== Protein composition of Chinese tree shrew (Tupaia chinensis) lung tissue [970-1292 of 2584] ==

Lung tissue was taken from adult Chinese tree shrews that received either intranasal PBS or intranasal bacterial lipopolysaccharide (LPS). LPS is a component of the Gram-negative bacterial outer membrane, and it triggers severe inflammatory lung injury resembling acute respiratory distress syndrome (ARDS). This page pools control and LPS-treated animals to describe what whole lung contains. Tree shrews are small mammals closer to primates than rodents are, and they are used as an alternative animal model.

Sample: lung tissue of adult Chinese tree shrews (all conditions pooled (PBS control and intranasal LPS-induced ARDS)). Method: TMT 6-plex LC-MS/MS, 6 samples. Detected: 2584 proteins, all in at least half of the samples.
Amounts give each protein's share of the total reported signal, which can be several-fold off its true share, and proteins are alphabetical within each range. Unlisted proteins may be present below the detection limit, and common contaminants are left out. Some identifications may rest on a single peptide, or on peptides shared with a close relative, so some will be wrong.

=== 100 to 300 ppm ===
OAS2 (A0A3G6ZF43); Tetraspanin (A5JV21); Eukaryotic translation initiation factor 3 subunit H (EIF3H) [L9LBJ4]; Eukaryotic translation initiation factor 3 subunit K (EIF3K) [L8YC10]; Lon protease homolog, mitochondrial (LONP1) [L9KJE5]; Pyridoxal phosphate homeostasis protein (PROSC) [L8Y0T8]; Cytochrome b (Q4VWH8); GRINL1A complex locus protein 1 (TREES_T100000155) [L9L8X5]; Disintegrin and metalloproteinase domain-containing protein 10 (TREES_T100000225) [L9L8A2]; Acyl-coenzyme A thioesterase 9, mitochondrial (TREES_T100000336) [L9KYM9]; Phosphoglucomutase-1 (TREES_T100000408) [L9KVG5]; Ran-specific GTPase-activating protein (TREES_T100000632) [L9KPP9].
Gamma-parvin (TREES_T100000659) [L9KPX0]; Exportin-1 (TREES_T100000720) [L9KQ84]; LETM1 and EF-hand domain-containing protein 1, mitochondrial (TREES_T100000749) [L9KJ49]; RNA-binding protein 8A (TREES_T100000851) [L9JGP5]; Splicing factor 3A subunit 3 (TREES_T100000917) [L9JGP2]; Podocalyxin (TREES_T100001043) [L9JBV6]; Protein FAM115A (TREES_T100001113) [L9JAE1]; Myosin-If (TREES_T100001121) [L9JAC5]; Serine/threonine-protein kinase MRCK beta (TREES_T100001140) [L9JDX9]; Trans-2,3-enoyl-CoA reductase (TREES_T100001218) [L8YD38]; Guanylate-binding protein 4 (TREES_T100001425) [L9LFL5]; ATP-binding cassette sub-family A member 1 (TREES_T100001526) [L9KPB0].
Choline transporter-like protein 1 (TREES_T100001546) [L9KQ33]; UV excision repair protein RAD23 like protein B (TREES_T100001551) [L9KTT8]; Estradiol 17-beta-dehydrogenase 2 (TREES_T100001627) [L9KJP0]; Diphosphomevalonate decarboxylase (TREES_T100001700) [L9KK69]; Lysine--tRNA ligase (TREES_T100001758) [L9KPD0]; Bifunctional purine biosynthesis protein PURH (TREES_T100001902) [L9JFW1]; Dedicator of cytokinesis protein 6 (TREES_T100002053) [L8YCT0]; Hsp90 co-chaperone Cdc37 (TREES_T100002059) [L8YHR8]; Non-receptor tyrosine-protein kinase TYK2 (TREES_T100002060) [L8YCU2]; AFG3-like protein 2 (TREES_T100002167) [L8Y932]; Agrin (TREES_T100002201) [L8Y8L5]; ATPase family AAA domain-containing protein 3 (TREES_T100002210) [L8Y963].
T-complex protein 1 subunit zeta (TREES_T100002259) [L8Y4M8]; 3-hydroxy-3-methylglutaryl coenzyme A synthase (TREES_T100002268) [L8Y8J1]; Complement component C6 (TREES_T100002271) [L8YAL2]; Microsomal glutathione S-transferase 1 (TREES_T100002276) [L8Y841]; Transmembrane protein 109 (TREES_T100002312) [L8Y5I3]; Dystroglycan (TREES_T100002396) [L8Y3L3]; DIS3-like exonuclease 2 (TREES_T100002460) [L9LD32]; Ras-related protein Ral-A (TREES_T100002601) [L9L5Y0]; Proline-serine-threonine phosphatase-interacting protein 2 (TREES_T100002693) [L9L342]; Scavenger receptor cysteine-rich type 1 protein M130 (TREES_T100002761) [L9KXG6]; 26S protease regulatory subunit 8 (TREES_T100002773) [L9KYG5]; ATP-binding cassette sub-family A member 8 (TREES_T100002801) [L9L230].
Putative ATP-dependent RNA helicase DDX5 (TREES_T100002825) [L9KXR8]; Coiled-coil domain-containing protein 47 (TREES_T100002839) [L9KXT3]; Apolipoprotein C-III (TREES_T100002955) [L9KV54]; LAG1 longevity assurance like protein 6 (TREES_T100003146) [L9KMC8]; Sodium channel protein (TREES_T100003172) [M0QT51]; Intraflagellar transport protein 27 like protein (TREES_T100003245) [L9JPR5]; Protein enabled like protein (TREES_T100003339) [L9JGZ4]; MAP kinase-activated protein kinase 2 (TREES_T100003443) [L9JFI1]; U2 small nuclear ribonucleoprotein A (TREES_T100003494) [L8YAJ5]; GPI transamidase component PIG-S (TREES_T100003580) [L8YAJ9]; Beta-2-microglobulin (TREES_T100003625) [L8YAB5]; Ubiquitin carboxyl-terminal hydrolase (TREES_T100003641) [L8Y2D7].
Beta-galactosidase (TREES_T100003699) [L8Y2N1]; Delta-aminolevulinic acid dehydratase (TREES_T100003791) [L9LA50]; Hydroxysteroid dehydrogenase-like protein 2 (TREES_T100003833) [L9LA38]; Alpha-1-acid glycoprotein (TREES_T100003847) [L9L6U7]; Putative ATP-dependent RNA helicase DHX33 (TREES_T100004043) [L9KLP8]; Arachidonate 15-lipoxygenase B (TREES_T100004095) [L9KKV7]; Proteasome subunit beta (TREES_T100004133) [L9KLM9]; Putative hydroxypyruvate isomerase (TREES_T100004194) [L9KHJ1]; Nuclease-sensitive element-binding protein 1 (TREES_T100004206) [L9KGT0]; Neutrophil gelatinase-associated lipocalin (TREES_T100004271) [L9KGJ9]; Serine/threonine-protein kinase N3 (TREES_T100004280) [L9KH65]; Ribosomal protein L19 (TREES_T100004466) [L9K0B5].
V-type proton ATPase subunit a (TREES_T100004502) [L9K0M1]; 3-hydroxyisobutyrate dehydrogenase (TREES_T100004509) [L9JV18]; Eukaryotic translation initiation factor 3 subunit A (TREES_T100004576) [L9J985]; Zinc finger CCCH domain-containing protein 15 (TREES_T100004746) [L8YDE2]; Ig heavy chain V-II region SESS (TREES_T100004794) [L8YA23]; Coiled-coil domain-containing protein 93 (TREES_T100004800) [L8Y5M3]; C-1-tetrahydrofolate synthase, cytoplasmic (TREES_T100005006) [L9LAQ5]; Myotrophin (TREES_T100005119) [L9L0R5]; Glyceraldehyde-3-phosphate dehydrogenase (TREES_T100005269) [L9KU63]; Cold shock domain-containing protein E1 (TREES_T100005360) [L9KQR6]; Chitinase-3-like protein 2 (TREES_T100005400) [L9KR45]; ATP synthase subunit b, mitochondrial (TREES_T100005404) [L9KRB1].
Cytospin-A (TREES_T100005554) [L9JH74]; ATP synthase-coupling factor 6, mitochondrial (TREES_T100005587) [L9JF39]; COP9 signalosome complex subunit 3 (TREES_T100005665) [L8YFW0]; Myosin phosphatase Rho-interacting protein (TREES_T100005676) [L8YHM3]; Complement factor I (TREES_T100005698) [L8YF11]; Hydroxyacyl-coenzyme A dehydrogenase, mitochondrial (TREES_T100005704) [L8YFA5]; Dihydropyrimidinase-related protein 1 (TREES_T100005726) [L8YFM8]; Tetraspanin (TREES_T100005802) [L8Y8C9]; ATP-dependent 6-phosphofructokinase (TREES_T100005980) [L8Y245]; HIG1 domain family member 1B (TREES_T100006007) [L8Y1I6]; Nicalin (TREES_T100006064) [L8Y2V5]; Malate dehydrogenase, cytoplasmic (TREES_T100006212) [L9L9G5].
Transmembrane 9 superfamily member (TREES_T100006215) [L9L9F6]; Tripeptidyl-peptidase 2 (TREES_T100006225) [L9LA07]; Napsin-A (TREES_T100006317) [L9L661]; Alpha-aminoadipic semialdehyde dehydrogenase (TREES_T100006337) [L9L4V5]; AP-1 complex subunit mu-1 (TREES_T100006409) [L9KX96]; Insulin-degrading enzyme (TREES_T100006463) [L9KUU7]; Interferon-induced protein with tetratricopeptide repeats 5 (TREES_T100006491) [L9KZW1]; Signal transducer and activator of transcription 1 (TREES_T100006545) [L9KVU3]; Hexokinase-2 (TREES_T100006696) [L9KM28]; T-complex protein 1 subunit zeta (TREES_T100006788) [L9KGA8]; Niemann-Pick C1 protein (TREES_T100006800) [L9JF67]; 26S proteasome non-ATPase regulatory subunit 8 (TREES_T100006872) [L8YCI2].
Protein canopy like protein 2 (TREES_T100006914) [L8YCG7]; Ribose-phosphate pyrophosphokinase 2 (TREES_T100007045) [L8Y2C3]; Mast cell protease 3 (TREES_T100007132) [L9L2L2]; Chymase (TREES_T100007137) [L9L2L0]; Dehydrogenase/reductase SDR family member 1 (TREES_T100007142) [L9L6D6]; SEC14-like protein 1 (TREES_T100007318) [L9KZY3]; Galactokinase (TREES_T100007457) [L9KZB3]; Growth factor receptor-bound protein 2 (TREES_T100007460) [L9L4I4]; Rho GTPase-activating protein 17 (TREES_T100007622) [L9KYM5]; Chloride intracellular channel protein (TREES_T100007650) [L9KRR7]; Nicotinamide phosphoribosyltransferase (TREES_T100007685) [L9KSX9]; Heterogeneous nuclear ribonucleoprotein D0 (TREES_T100007742) [L9KMB9].
Neuropilin-1 (TREES_T100007881) [L9JD09]; Protein Wnt (TREES_T100007946) [L9JFN3]; NSFL1 cofactor p47 (TREES_T100008019) [L8YF13]; Lanosterol synthase (TREES_T100008087) [L8YE42]; Saoe class I histocompatibility antigen, A alpha chain (TREES_T100008161) [L8Y952]; Toll-interacting protein (TREES_T100008199) [L8YAE7]; Lysophospholipid acyltransferase 5 (TREES_T100008277) [L8Y5U7]; 60S ribosomal protein L7 (TREES_T100008288) [L8Y0L8]; Enhancer of rudimentary like protein (TREES_T100008300) [L8XZU1]; Cysteinyl-tRNA synthetase, cytoplasmic (TREES_T100008376) [L9LB79]; Double-stranded RNA-binding protein Staufen like protein 1 (TREES_T100008565) [L9LD94]; Glutathione synthetase (TREES_T100008601) [L9L349].
Acetyl-coenzyme A synthetase, cytoplasmic (TREES_T100008640) [L9L4B6]; GDH/6PGL endoplasmic bifunctional protein (TREES_T100008702) [L9L140]; Heterogeneous nuclear ribonucleoprotein R (TREES_T100008809) [L9L0P3]; Endothelin-converting enzyme 1 (TREES_T100008820) [L9L1B4]; Succinate dehydrogenase [ubiquinone] iron-sulfur subunit, mitochondrial (TREES_T100008849) [L9L0M2]; Carboxypeptidase M (TREES_T100008933) [L9L0Z5]; Anaphase-promoting complex subunit 7 (TREES_T100008960) [L9KRH6]; Huntingtin-interacting protein 1-related protein (TREES_T100008974) [L9KRW2]; CAP-Gly domain-containing linker protein 1 (TREES_T100009004) [L9KRW7]; Rho-related GTP-binding protein RhoF (TREES_T100009010) [L9KS73]; 60S ribosomal protein L14 (TREES_T100009287) [L9K626]; Cytoplasmic dynein 1 light intermediate chain 2 (TREES_T100009318) [L9K275].
Proteasome subunit beta (TREES_T100009364) [L9JD66]; GTPase IMAP family member 8 (TREES_T100009478) [L8Y882]; WD repeat-containing protein 44 (TREES_T100009503) [L8Y8Z2]; ADP/ATP translocase 2 (TREES_T100009508) [L8Y6Y3]; Ferrochelatase (TREES_T100009573) [L9LCN3]; Inositol 1,4,5-trisphosphate receptor type 3 (TREES_T100009679) [L9L474]; 40S ribosomal protein S10 (TREES_T100009708) [L9L3K6]; GMP synthase [glutamine-hydrolyzing] (TREES_T100009851) [L9KVI1]; NADH dehydrogenase [ubiquinone] 1 alpha subcomplex subunit 8 (TREES_T100009898) [L9KPJ6]; Phospholipase B-like (TREES_T100009950) [L9KLS4]; Ig lambda-2 chain V (TREES_T100009975) [L9KLU3]; Endoplasmic reticulum metallopeptidase 1 (TREES_T100010011) [L9KJY7].
GTP:AMP phosphotransferase, mitochondrial (TREES_T100010016) [L9KJH5]; Heterogeneous nuclear ribonucleoprotein A/B (TREES_T100010129) [L9JCD0]; Nucleoside diphosphate kinase 7 (TREES_T100010180) [L9JAE2]; Microtubule-associated protein (TREES_T100010231) [L8YA88]; Sarcolemmal membrane-associated protein (TREES_T100010258) [L8Y246]; Pyruvate dehydrogenase E1 component subunit beta (TREES_T100010265) [L8Y240]; Poly [ADP-ribose] polymerase (TREES_T100010281) [L8Y1X9]; Inter-alpha-trypsin inhibitor heavy chain H3 (TREES_T100010294) [L8Y275]; Twinfilin-2 (TREES_T100010311) [L8Y5Y2]; 60S ribosomal protein L29 (TREES_T100010314) [L8Y288]; Acyl-protein thioesterase 1 (TREES_T100010529) [L9LBF6]; V-type proton ATPase subunit H (TREES_T100010531) [L9LE40].
40S ribosomal protein S3a (TREES_T100010560) [L9L5N9]; WD40 repeat-containing protein SMU1 (TREES_T100010585) [L9L4Z1]; Phospholipase A-2-activating protein (TREES_T100010597) [L9L5I5]; Serine/threonine-protein phosphatase 2A 55 kDa regulatory subunit B (TREES_T100010794) [L9KN50]; Antithrombin-III (TREES_T100010849) [L9KMX0]; Retinol dehydrogenase 11 (TREES_T100011053) [L9JCQ2]; DNA-(apurinic or apyrimidinic site) lyase (TREES_T100011131) [L8YA45]; Junctional adhesion molecule A (TREES_T100011144) [L8YDU8]; 40S ribosomal protein S25 (TREES_T100011274) [L8Y4X1]; Peptidoglycan-recognition protein (TREES_T100011422) [L9LBL5]; Echinoderm microtubule-associated protein-like 2 (TREES_T100011433) [L9L831]; Creatine kinase M-type (TREES_T100011441) [L9L898].
Tumor susceptibility 101 protein (TREES_T100011573) [L9L6X8]; Phosphoglycolate phosphatase (TREES_T100011734) [L9KXZ1]; Tryptase beta-2 (TREES_T100011802) [L9L310]; Growth hormone-inducible transmembrane protein (TREES_T100011918) [L9KTD2]; Inter-alpha-trypsin inhibitor heavy chain H2 (TREES_T100011942) [L9KQM5]; Small G protein signaling modulator 3 (TREES_T100011998) [L9KNT7]; Collagen alpha-2(I) chain (TREES_T100012336) [L9JEW6]; Malic enzyme (TREES_T100012358) [L9JDF5]; ADP/ATP translocase 1 (TREES_T100012425) [L9J9V0]; FACT complex subunit SSRP1 (TREES_T100012477) [L9J8M8]; Thioredoxin-related transmembrane protein 2 (TREES_T100012505) [L9J9A0]; Golgi to ER traffic protein 4 like protein (TREES_T100012628) [L8Y468].
Sorbitol dehydrogenase (TREES_T100012665) [L8Y4B2]; Heparin cofactor 2 (TREES_T100012800) [L9LCF7]; Crk-like protein (TREES_T100012802) [L9LBZ5]; Glia maturation factor (TREES_T100012829) [L9LBE1]; SEC23-interacting protein (TREES_T100012916) [L9L449]; V-type proton ATPase subunit C (TREES_T100013059) [L9L0C5]; Transmembrane protein 19 (TREES_T100013107) [L9KZP5]; Alpha-crystallin B chain (TREES_T100013198) [L9KN81]; Cullin-5 (TREES_T100013229) [L9KSN9]; 5-hydroxytryptamine receptor 3B (TREES_T100013258) [L9KP65]; Putative ATP-dependent RNA helicase DDX6 (TREES_T100013280) [L9KPW4]; Porphobilinogen deaminase (TREES_T100013290) [L9KPX1].
GTP-binding protein 1 (TREES_T100013371) [L9K782]; 2,4-dienoyl-CoA reductase, mitochondrial (TREES_T100013377) [L9JEM5]; 60S ribosomal protein L30 (TREES_T100013442) [L9JAR0]; FACT complex subunit SPT16 (TREES_T100013516) [L8YCI1]; Translation initiation factor eIF-2B subunit delta (TREES_T100013619) [L8YGX3]; Chromobox protein like protein 3 (TREES_T100013635) [L8YBK7]; Switch-associated protein 70 (TREES_T100013658) [L8YEG4]; 3-hydroxyacyl-CoA dehydrogenase type-2 (TREES_T100013673) [L8YDH6]; [Protein ADP-ribosylarginine] hydrolase (TREES_T100013724) [L8Y9T5]; Bridging integrator 2 (TREES_T100013760) [L8Y6Z0]; ADP-ribosylation factor 3 (TREES_T100013780) [L8Y3M7]; MOSC domain-containing protein 2, mitochondrial (TREES_T100013798) [L8Y6Q9].
Gastric intrinsic factor (TREES_T100013881) [L9KVS7]; Proteasome endopeptidase complex (TREES_T100013980) [L9KRC4]; Seryl-tRNA synthetase, cytoplasmic (TREES_T100014007) [L9KRB9]; Protein SEC13 like protein (TREES_T100014057) [L9KKM8]; Phosphotriesterase-related protein (TREES_T100014389) [L9JEI8]; Fibulin-1 (TREES_T100014450) [L8Y7Y6]; Cytochrome P450 1A1 (TREES_T100014486) [L8Y6N3]; Zinc transporter SLC39A7 (TREES_T100014565) [L9L374]; Staphylococcal nuclease domain-containing protein 1 (TREES_T100014603) [L9KY57]; 6-phosphogluconolactonase (TREES_T100014662) [L9KWU5]; Bone marrow stromal antigen 2 (TREES_T100014734) [L9KXG5]; Peptidyl-prolyl cis-trans isomerase (TREES_T100014925) [L9KUH2].
Heterogeneous nuclear ribonucleoprotein A3 (TREES_T100014976) [L9KLY1]; Splicing factor 3B subunit 1 (TREES_T100015019) [L9KJ09]; Protein transport protein Sec24D (TREES_T100015055) [L9KIT0]; PDZ domain-containing protein 6 (TREES_T100015074) [L9KIA4]; Heat shock 70 kDa protein 4L (TREES_T100015075) [L9KIU1]; Phosphatidylcholine transfer protein (TREES_T100015084) [L9KGL5]; Retinoid-inducible serine carboxypeptidase (TREES_T100015089) [L9KFE2]; U1 small nuclear ribonucleoprotein 70 kDa (TREES_T100015205) [L9J9Y5]; Glycogen [starch] synthase (TREES_T100015238) [L9J992]; ER lumen protein-retaining receptor (TREES_T100015250) [L9JA64]; PRA1 family protein (TREES_T100015274) [L9J9R5]; Transcription intermediary factor 1-beta (TREES_T100015408) [L8Y5B6].
NEDD8-conjugating enzyme Ubc12 (TREES_T100015410) [L8Y914]; Alpha-1B-glycoprotein (TREES_T100015414) [L8Y4U3]; Ribonucleoside-diphosphate reductase (TREES_T100015544) [L9LBK1]; Calcium-regulated heat stable protein 1 (TREES_T100015559) [L9LB60]; Guanine nucleotide-binding protein G(S) subunit alpha isoforms XLas (TREES_T100015626) [L9L7T2]; Calcium load-activated calcium channel (TREES_T100015688) [L9L7R5]; Sodium/potassium-transporting ATPase subunit beta (TREES_T100015925) [L9L1I8]; 40S ribosomal protein S2 (TREES_T100016006) [L9KL41]; Epiplakin (TREES_T100016042) [L9KKX9]; Poly(U)-binding-splicing factor PUF60 (TREES_T100016044) [L9KKB7]; GDP-L-fucose synthase (TREES_T100016049) [L9KKZ1]; Histone deacetylase (TREES_T100016188) [L9JIK9].
Proteasome subunit beta (TREES_T100016436) [L8YC85]; Antigen peptide transporter 2 (TREES_T100016446) [L8Y823]; Golgi-specific brefeldin A-resistance guanine nucleotide exchange factor 1 (TREES_T100016506) [L8Y5D9]; Phospholipid scramblase (TREES_T100016568) [L8XZJ4]; Cytoplasmic dynein 1 intermediate chain 2 (TREES_T100016595) [L9L8W5]; LDLR chaperone MESD (TREES_T100016647) [L9L720]; WD repeat-containing protein 61 (TREES_T100016697) [L9L7Q0]; Dedicator of cytokinesis protein 1 (TREES_T100016894) [L9KX24]; Putative SEC14-like protein 6 (TREES_T100016977) [L9KV22]; 60S ribosomal protein L36 (TREES_T100017134) [L9KNW6]; Dolichyl-phosphate beta-glucosyltransferase (TREES_T100017178) [L9KL83]; Thyroid receptor-interacting protein 11 (TREES_T100017216) [L9JZJ2].
Small ubiquitin-related modifier 3 (TREES_T100017227) [L9JYY8]; Cohesin subunit SA-2 (TREES_T100017355) [L8YAA9]; Ribosomal protein L15 (TREES_T100017479) [L8Y0W1]; Glyoxylate reductase/hydroxypyruvate reductase (TREES_T100017562) [L9L545]; Extended synaptotagmin-2 (TREES_T100017608) [L9L4Y9]; cAMP-dependent protein kinase type II-beta regulatory subunit (TREES_T100017667) [L9L4N8]; ATP synthase lipid-binding protein, mitochondrial (TREES_T100017670) [L9L2W0]; Sortilin-related receptor (TREES_T100017728) [L9KTM2]; Ras GTPase-activating protein-binding protein 1 (TREES_T100017754) [L9KN22]; Heat shock 70 kDa protein 1-like protein (TREES_T100017790) [L9KL52]; Casein kinase II subunit beta (TREES_T100017821) [L9KH77]; Vinexin (TREES_T100017962) [L9JQX5].
60S ribosomal protein L36a (TREES_T100018199) [L8YA09]; Progranulin (TREES_T100018260) [L8Y4N2]; Methionyl-tRNA synthetase, cytoplasmic (TREES_T100018343) [L8Y4C3]; Protein phosphatase 1 regulatory subunit (TREES_T100018378) [L9L5U5]; Nodal modulator 1 (TREES_T100018491) [L9KYW6]; Malectin (TREES_T100018637) [L9KLI4]; Short-chain specific acyl-CoA dehydrogenase, mitochondrial (TREES_T100018638) [L9KMX4]; Protein unc-45 like protein A (TREES_T100018709) [L9KIR4]; Dihydropteridine reductase (TREES_T100018804) [L9J8U4]; Calcium/calmodulin-dependent protein kinase type II subunit beta (TREES_T100018881) [L8Y5U9]; Drebrin-like protein (TREES_T100018886) [L8YBQ0]; Glutaredoxin-1 (TREES_T100019047) [L8Y731].
Tetratricopeptide repeat protein 37 (TREES_T100019048) [L8Y1N5]; Calcium-binding protein 39 (TREES_T100019086) [L8Y076]; 26S proteasome non-ATPase regulatory subunit 1 (TREES_T100019088) [L8Y3R1]; Ras GTPase-activating protein-binding protein 2 (TREES_T100019218) [L9L9V9]; C-X-C motif chemokine (TREES_T100019252) [L9L9T0]; Vacuolar protein sorting-associated protein VTA1 like protein (TREES_T100019448) [L9KSL5]; Histidyl-tRNA synthetase, cytoplasmic (TREES_T100019622) [L9JUN1]; Transcriptional activator protein Pur-alpha (TREES_T100019646) [L9JY30]; Glycerol kinase (TREES_T100019804) [L9JCL0]; Prefoldin subunit 5 (TREES_T100020012) [L8Y253]; Galectin (TREES_T100020132) [L8Y6E0]; Cytochrome P450 2A3 (TREES_T100020188) [L9LCE9].
Reticulocalbin-1 (TREES_T100020211) [L9LB77]; U1 small nuclear ribonucleoprotein A (TREES_T100020225) [L9LBS9]; Protein phosphatase 1A (TREES_T100020360) [L9L1G6]; Methylcrotonoyl-CoA carboxylase subunit alpha, mitochondrial (TREES_T100020514) [L9KWT9]; U2 snRNP auxiliary factor large subunit (TREES_T100020643) [L9KPW0]; Leucine-rich repeat flightless-interacting protein 1 (TREES_T100020652) [L9KKT7]; Serrate RNA effector molecule like protein (TREES_T100020759) [L9K107]; Non-specific serine/threonine protein kinase (TREES_T100020839) [L9JWD5]; Echinoderm microtubule-associated protein-like 3 (TREES_T100020900) [L9JP63]; Transmembrane protein 39B (TREES_T100020913) [L9JE53]; Golgin subfamily B member 1 (TREES_T100021125) [L8YEL1]; ATP-binding cassette sub-family D member 3 (TREES_T100021149) [L8YAH0].
Protein MRVI1 (TREES_T100021186) [L8Y445]; Sorting nexin-2 (TREES_T100021190) [L8Y8A0]; Putative PIP5K1A and PSMD4-like protein (TREES_T100021255) [L8Y6P4]; Acyl-CoA dehydrogenase family member 9, mitochondrial (TREES_T100021459) [L9KIN1]; Suppressor of G2 allele of SKP1 like protein (TREES_T100021612) [L9K3D0]; Ig kappa chain V-I region HK102 (TREES_T100021648) [L9JM12]; Melanotransferrin (TREES_T100021772) [L9JKV8]; Ribosomal protein S6 kinase (TREES_T100021902) [L9JBK8]; Dynein heavy chain 5, axonemal (TREES_T100022008) [L8YB74]; 60S ribosomal protein L10 (TREES_T100022014) [L8Y6I4]; Eukaryotic initiation factor 4A-II (TREES_T100022054) [L8Y4Y6].